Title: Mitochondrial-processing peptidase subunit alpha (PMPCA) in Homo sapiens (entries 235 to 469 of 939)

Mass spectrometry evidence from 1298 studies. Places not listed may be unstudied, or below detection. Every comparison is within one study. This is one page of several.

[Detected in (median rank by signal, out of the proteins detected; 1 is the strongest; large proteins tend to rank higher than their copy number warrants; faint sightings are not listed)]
- H9 embryonic stem cells	rank 1000 of 4600 (1 study)
- bone marrow plasma cells	rank 1100 of 4900 (2 studies, 610 to 1600)
- leukemic stem/progenitor cells	rank 1400 of 7800 (1 study)
- melanoma	rank 1300 of 7300 (3 studies, 1200 to 2800)
- HFFF2 cells	rank 1300 of 6700 (1 study)
- SK-MEL-147 cells	rank 1400 of 8000 (1 study)
- U-87 MG cells	rank 1100 of 5200 (4 studies, 920 to 1400)
- HMC3 cells	rank 1400 of 8100 (2 studies, 1200 to 1600)
- Ramos cells	rank 1000 of 4500 (5 studies, 730 to 1700)
- A375 cells	rank 1200 of 5900 (14 studies, middle half 900 to 1300)
- CD34+ hematopoietic stem/progenitor cells	rank 1300 of 7000 (1 study)
- bronchial epithelial cells (Homo sapiens with Severe acute respiratory syndrome coronavirus 2)	rank 1200 of 5400 (1 study)
- placenta barrier model	rank 1300 of 7000 (1 study)
- MCF10A cells	rank 1100 of 4500 (10 studies, middle half 940 to 1200)
- MM.1S cells	rank 1200 of 5600 (8 studies, middle half 1000 to 1200)
- KURAMOCHI cells	rank 1100 of 5100 (1 study)
- synovial membrane	rank 1300 of 7000 (1 study)
- HCT116 cells	rank 1200 of 5300 (33 studies, middle half 910 to 1300)
- epithelial cells	rank 850 of 2900 (1 study)
- UPMD2 cells	rank 890 of 3200 (1 study)
- MNT-1 cells	rank 1200 of 5800 (2 studies, 500 to 1900)
- SW620 cells	rank 1300 of 6500 (5 studies, 820 to 1900)
- iPSC-derived retinal pigment epithelium	rank 1400 of 7600 (1 study)
- SH-SY5Y cells	rank 1400 of 7100 (15 studies, middle half 1200 to 1500)
- A2780 cells	rank 1300 of 6100 (4 studies, 1000 to 1300)
- bronchial epithelial cells (Homo sapiens with Severe acute respiratory syndrome-related coronavirus)	rank 1200 of 5400 (1 study)
- HEK293T cells	rank 1200 of 5400 (43 studies, middle half 850 to 1400)
- hepatocytes	rank 960 of 3500 (7 studies, 650 to 1300)
- DKFZ-BT66 cells	rank 1200 of 5700 (1 study)
- A-498 cells	rank 1200 of 5300 (2 studies, 1100 to 1300)
- A431 cells	rank 1400 of 7900 (3 studies, 780 to 1600)
- peripheral blood leukemia cells	rank 1200 of 5600 (3 studies, 1200 to 1300)
- iPSC-derived microglia	rank 1300 of 6500 (3 studies, 1200 to 1900)
- HT-29 cells	rank 1400 of 7100 (6 studies, 1200 to 2100)
- intrahepatic cholangiocarcinoma cell lines	rank 840 of 2700 (1 study)
- glioma stem cells	rank 1400 of 7000 (3 studies, 1200 to 3100)
- cortical neurons	rank 760 of 2200 (1 study)
- SW480 cells	rank 1300 of 6700 (8 studies, middle half 950 to 1600)
- HEL cells	rank 1200 of 5500 (1 study)
- OCI-Ly1 cells	rank 1500 of 7900 (1 study)
- astrocytes	rank 1100 of 4800 (2 studies, 900 to 1400)
- MCF-7 cells	rank 1100 of 4600 (31 studies, middle half 940 to 1400)
- enteroids	rank 1300 of 6300 (1 study)
- H1299 cells	rank 1400 of 7300 (3 studies, 210 to 2000)
- gingival epithelial cells	rank 560 of 1100 (1 study)
- DU145 cells	rank 1300 of 6200 (2 studies)
- SUM159PT cells	rank 1200 of 5600 (5 studies, 950 to 2900)
- SNU-C5 cells (Homo sapiens with Escherichia coli)	rank 1600 of 9100 (1 study)
- U2OS cells	rank 1200 of 4800 (20 studies, middle half 890 to 1300)
- peripheral blood AML blasts	rank 1200 of 5500 (1 study)
- T-ALL cells	rank 1200 of 4800 (2 studies, 1000 to 1300)
- gingival fibroblasts (Homo sapiens with Human alphaherpesvirus 1)	rank 1200 of 5200 (1 study)
- MO3.13 cells	rank 850 of 2600 (2 studies, 630 to 1100)
- HUVEC-CS cells	rank 1300 of 5900 (1 study)
- C-28/I2 cells	rank 1000 of 3800 (1 study)
- perirhinal cortex	rank 1200 of 4900 (1 study)
- adipocytes	rank 1000 of 3700 (2 studies, 800 to 1200)
- AML blasts	rank 1300 of 5800 (2 studies, 1200 to 1400)
- SW480 and SW620 cells	rank 1000 of 3700 (1 study)
- RPE1 cells	rank 1000 of 3800 (4 studies, 920 to 1200)
- neural progenitor cells	rank 1400 of 6500 (4 studies, 570 to 2600)
- embryoid bodies	rank 1400 of 7200 (1 study)
- MD55A3 cells	rank 1500 of 7700 (1 study)
- NT2 cells	rank 1300 of 6100 (2 studies, 940 to 1700)
- OKF6/TERT1 cells	rank 1100 of 4100 (1 study)
- HT-1080 cells	rank 1200 of 5000 (5 studies, 890 to 1700)
- kidney tubules	rank 1200 of 5000 (1 study)
- B-ALL cells	rank 740 of 1800 (1 study)
- iPSC-derived astrocytes (Homo sapiens with JC polyomavirus)	rank 1500 of 7600 (1 study)
- CA1 region of hippocampus	rank 1300 of 5300 (1 study)
- CHLA-266 cells	rank 910 of 2700 (1 study)
- U251 cells	rank 1300 of 5400 (3 studies, 1200 to 1700)
- A375R cells	rank 1300 of 5600 (1 study)
- WM-266-4 cells	rank 860 of 2500 (1 study)
- CuFi-5 cells	rank 1100 of 3700 (1 study)
- temporal artery	rank 1100 of 4200 (1 study)
- LNCaP cells	rank 1200 of 5000 (8 studies, middle half 790 to 1400)
- ovarian tumor	rank 1500 of 7300 (3 studies, 1200 to 2200)
- DLD-1 cells	rank 1100 of 4200 (8 studies, middle half 1100 to 1300)
- iPSC-derived podocytes	rank 1000 of 3400 (1 study)
- A549 cells (Homo sapiens with Influenza A virus)	rank 1500 of 7100 (4 studies, 1100 to 1900)
- HUVEC	rank 1400 of 6300 (6 studies, 980 to 2600)
- hepatic stellate cells	rank 1400 of 6400 (1 study)
- CD4+ CAR-T cells	rank 1300 of 5100 (1 study)
- OE19 cells	rank 1000 of 3200 (1 study)
- DKFZ-BT40 cells	rank 1300 of 5600 (1 study)
- THP-1 macrophages (Homo sapiens with Vaccinia virus)	rank 1500 of 7200 (1 study)
- HBEC3-KT cells	rank 1200 of 4600 (1 study)
- N/TERT keratinocytes	rank 1200 of 4700 (1 study)
- fibroblasts (Homo sapiens with human cytomegalovirus)	rank 1400 of 6600 (1 study)
- SK-N-SH cells (Homo sapiens with Severe acute respiratory syndrome coronavirus 2)	rank 1200 of 4600 (1 study)
- BJ fibroblasts	rank 890 of 2500 (1 study)
- colon organoids	rank 1300 of 5400 (2 studies, 1100 to 1500)
- LS174T cells	rank 1200 of 4700 (2 studies, 950 to 1500)
- liver	rank 1200 of 4700 (21 studies, middle half 1000 to 1800)
- SNU-C5 cells	rank 1600 of 8000 (1 study)
- pluripotent stem cell-derived neurons	rank 1100 of 4100 (1 study)
- kidney cortex	rank 1200 of 4600 (2 studies)
- colorectal cancer organoids	rank 1400 of 6300 (2 studies, 850 to 2000)
- prefrontal cortex	rank 1700 of 8500 (1 study)
- Caco-2 cells	rank 1200 of 4500 (7 studies, 690 to 1600)
- MDA-MB-231-LM2 cells	rank 1300 of 5600 (1 study)
- NUGC cells	rank 850 of 2200 (1 study)
- H4 cells	rank 1300 of 5100 (1 study)
- trophoblast stem cells	rank 1300 of 5200 (2 studies, 1100 to 1500)
- keratinocytes	rank 1200 of 4100 (6 studies, 740 to 1500)
- cancer-associated fibroblasts	rank 1500 of 6700 (2 studies, 680 to 2300)
- SCC13 cells	rank 1200 of 4400 (1 study)
- fibroblasts (Homo sapiens with Human betaherpesvirus 5)	rank 1500 of 6900 (1 study)
- imBMEP-A cells	rank 1100 of 3500 (1 study)
- MOLM-13 cells	rank 1300 of 4800 (4 studies, 760 to 2200)
- differentiated neural progenitor cells	rank 1400 of 5900 (1 study)
- heart	rank 1100 of 3500 (4 studies, 900 to 1200)
- trophectoderm-like cells	rank 1700 of 8600 (1 study)
- SK-N-BE(2) cells (Homo sapiens with Human alphaherpesvirus 3)	rank 1400 of 5600 (1 study)
- ALL-SIL cells	rank 1100 of 3300 (1 study)
- BT-20 cells	rank 1400 of 6000 (2 studies, 1400 to 1500)
- U937 cells	rank 1300 of 5400 (6 studies, 1100 to 2500)
- LPS141 cells	rank 1500 of 6600 (1 study)
- MDA-MB-468 cells	rank 1400 of 5600 (5 studies, 1300 to 1600)
- A1847 cells	rank 1200 of 4400 (1 study)
- osteoblasts	rank 1600 of 7100 (1 study)
- PNT1A cells	rank 1300 of 5300 (1 study)
- microglia	rank 1600 of 7200 (1 study)
- Panc-1 cells	rank 1500 of 6200 (6 studies, 610 to 2200)
- NIH:OVCAR-3 cells	rank 1300 of 4900 (1 study)
- SK-N-BE(2) cells	rank 1500 of 6600 (2 studies, 1200 to 1800)
- NCI-H838 cells	rank 1000 of 3100 (1 study)
- LP-1 cells	rank 1700 of 8100 (1 study)
- rectal cancer	rank 1200 of 4000 (1 study)
- ChiPS4 cells	rank 1200 of 3900 (1 study)
- OVSAHO cells	rank 1300 of 5000 (1 study)
- HK-2 cells	rank 1300 of 4600 (2 studies)
- low-grade serous ovarian carcinoma cell lines	rank 1400 of 5500 (1 study)
- Huh1 cells	rank 1400 of 5900 (2 studies, 1100 to 1800)
- ovarian carcinoma	rank 1200 of 4400 (1 study)
- A549-hACE2 cells	rank 1500 of 6700 (1 study)
- OCI-AML3 cells	rank 1200 of 4300 (3 studies, 920 to 2400)
- cholangiocytes	rank 1600 of 7500 (1 study)
- THP-1 macrophages	rank 1300 of 4800 (9 studies, middle half 1100 to 1800)
- induced neurons	rank 1500 of 5900 (5 studies, 920 to 1500)
- Panc 10.05 cells	rank 1400 of 5500 (1 study)
- entorhinal cortex	rank 1300 of 4800 (1 study)
- OCI cells	rank 1000 of 2900 (1 study)
- H441 cells	rank 1700 of 7700 (2 studies, 1400 to 1900)
- NCI-H660 cells	rank 1900 of 9500 (1 study)
- HaCaT cells	rank 1100 of 3200 (8 studies, middle half 900 to 1200)
- low-grade serous ovarian cancer cells	rank 1100 of 3400 (1 study)
- WPMY-1 cells	rank 1100 of 3100 (1 study)
- HFF-1 cells (Homo sapiens with Human betaherpesvirus 5)	rank 1400 of 5100 (1 study)
- WM239A cells	rank 1600 of 7200 (1 study)
- SQ20B cells	rank 1100 of 3200 (1 study)
- heart left ventricle	rank 1100 of 3100 (5 studies, 580 to 1700)
- mature monocyte-derived dendritic cells (Homo sapiens with human herpesvirus 1)	rank 1200 of 3800 (1 study)
- NUGC-4 cells	rank 930 of 2300 (1 study)
- MUTZ-3 cells	rank 1300 of 4200 (1 study)
- colon cancer cells	rank 1500 of 6100 (1 study)
- amniotic fluid cells	rank 1000 of 2700 (1 study)
- AC16 cells (Homo sapiens with Severe acute respiratory syndrome coronavirus 2)	rank 1300 of 4400 (1 study)
- A549 cells (Homo sapiens with Simian adenovirus Y25 with Severe acute respiratory syndrome coronavirus 2)	rank 1600 of 6400 (1 study)
- testis	rank 1500 of 5700 (1 study)
- Calu-3 cells	rank 1700 of 7400 (2 studies, 1000 to 2400)
- IGROV1 cells	rank 1400 of 5200 (1 study)
- AC16 cells	rank 1600 of 6500 (2 studies, 1200 to 1900)
- A549-hACE2 cells (Homo sapiens with Severe acute respiratory syndrome coronavirus 2)	rank 1600 of 6700 (1 study)
- MV4-11 cells	rank 1600 of 6300 (6 studies, 980 to 1900)
- hepatocyte spheroids	rank 1100 of 3200 (3 studies, 600 to 1500)
- brain microvascular endothelial cells	rank 1400 of 4900 (5 studies, 520 to 1700)
- Flp-In 293 cells	rank 1700 of 7700 (1 study)
- cerebral organoids	rank 1500 of 5700 (8 studies, middle half 1200 to 1800)
- skin organoid epidermis	rank 1700 of 7100 (1 study)
- SW48 cells	rank 1200 of 3400 (1 study)
- KGN cells	rank 1300 of 4100 (3 studies, 870 to 2300)
- HFFF-TERT fibroblasts (Homo sapiens with Human betaherpesvirus 5)	rank 1700 of 7000 (2 studies, 1500 to 1800)
- PC-3 and PC-3M cells	rank 1000 of 2600 (1 study)
- glioblastoma stem cells	rank 1100 of 2900 (2 studies, 850 to 1300)
- peripheral blood leukocytes	rank 1300 of 4100 (1 study)
- A431/CCKBR cells	rank 1200 of 3500 (1 study)
- EGI-1 cells	rank 1500 of 5800 (1 study)
- Hs 578T cells	rank 1500 of 5600 (2 studies, 1200 to 1800)
- dermal lymphatic endothelial cells	rank 1400 of 4600 (1 study)
- Huh7 cells (Homo sapiens with Poliovirus)	rank 850 of 1800 (1 study)
- THP-1 cells (Homo sapiens with Mycobacterium marinum)	rank 1100 of 3100 (1 study)
- BT12 cells	rank 980 of 2400 (1 study)
- frontal cortex	rank 1300 of 4100 (3 studies, 1200 to 1400)
- pancreatic duct-like organoids	rank 1500 of 5200 (2 studies, 1300 to 1600)
- MRC-5 cells	rank 1600 of 5900 (1 study)
- ERα-CALUX cells	rank 1400 of 4700 (1 study)
- cortical organoids	rank 1400 of 4900 (4 studies, 1100 to 1900)
- PC-3 cells	rank 1600 of 5800 (10 studies, middle half 1300 to 1800)
- iPSC-derived neurons	rank 1700 of 6800 (6 studies, 950 to 1900)
- HCCLM3 cells	rank 1600 of 5800 (1 study)
- LX-2 cells	rank 1700 of 7300 (2 studies, 1200 to 2300)
- MRC-5 cells (Homo sapiens with Simian adenovirus Y25 with Severe acute respiratory syndrome coronavirus 2)	rank 1600 of 5900 (1 study)
- RCC4 cells	rank 1600 of 6300 (1 study)
- tumor	rank 1600 of 6200 (1 study)
- pancreatic islets	rank 1600 of 5800 (2 studies, 1200 to 1900)
- coronary artery endothelial cells	rank 1300 of 3900 (4 studies, 500 to 2800)
- CD34+ bone marrow cells	rank 1300 of 4100 (1 study)
- SCC-25 cells	rank 1200 of 3300 (1 study)
- mesenchymal stem cells	rank 1400 of 4800 (4 studies, 1100 to 1900)
- breast tumor	rank 1400 of 4400 (6 studies, 520 to 1900)
- NCI-H1568 cells	rank 1700 of 7200 (1 study)
- jejunal enteroids	rank 1700 of 6700 (1 study)
- Huh7 cells (Homo sapiens with Dengue virus)	rank 880 of 1800 (1 study)
- T cells	rank 1300 of 3700 (7 studies, 880 to 1700)
- left atrial appendage	rank 960 of 2200 (1 study)
- NCH82 cells	rank 1100 of 2600 (1 study)
- Ishikawa cells	rank 1500 of 5400 (2 studies, 1300 to 1700)
- iPSC-derived cardioids	rank 1400 of 4600 (1 study)
- ovarian clear cell carcinoma cells	rank 1600 of 6100 (1 study)
- MOLT-4 cells	rank 1600 of 5600 (2 studies, 1200 to 1900)
- soleus muscle	rank 1400 of 4700 (2 studies, 1000 to 1800)
- Hs 766T cells	rank 1000 of 2400 (2 studies, 980 to 1100)
- JHOC-5 cells	rank 1700 of 6900 (2 studies, 1600 to 1900)
- THP-1 cells	rank 1400 of 4400 (20 studies, middle half 1100 to 1500)
- bone marrow leukemic blasts	rank 980 of 2200 (1 study)
- JSQ-3 cells	rank 1200 of 3300 (1 study)
- liver metastasis	rank 1800 of 7000 (1 study)
- NLF cells	rank 1300 of 3600 (1 study)
- EBC-1 cells	rank 1500 of 5000 (2 studies, 1200 to 1800)
- CD8+ T cells	rank 1100 of 2500 (2 studies, 670 to 1500)
- NT2-D1 cells	rank 1500 of 4800 (1 study)
- colorectal tumor	rank 1400 of 4000 (5 studies, 1100 to 1800)
- ACHN cells	rank 1300 of 3400 (1 study)
- CCRF-CEM cells	rank 1300 of 3600 (1 study)
- AMO-1 cells	rank 1400 of 3900 (2 studies, 1300 to 1400)
- SKOV3-IP1 cells	rank 1700 of 6300 (1 study)
- Caki-2 cells	rank 1200 of 3300 (1 study)
- SGBS preadipocytes	rank 1100 of 2600 (1 study)
- medulloblastoma tumor	rank 2000 of 8300 (1 study)
- pluripotent stem cells	rank 1600 of 5600 (1 study)
- primary hepatocytes	rank 1500 of 4900 (3 studies, 1200 to 1700)
- bronchial epithelial cells	rank 1500 of 4600 (2 studies, 1200 to 1800)
- monocyte-derived macrophages	rank 1500 of 5000 (8 studies, middle half 820 to 2000)